Title: SM 21:0;O2

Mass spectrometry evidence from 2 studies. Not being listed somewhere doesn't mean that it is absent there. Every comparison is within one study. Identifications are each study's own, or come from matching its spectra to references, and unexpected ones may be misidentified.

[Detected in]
* epididymal adipose tissue (Mus musculus) | 1 study
* cerebral cortex (Mus musculus) | 1 study
* liver (Mus musculus) | 1 study
* skeletal muscle (Mus musculus) | 1 study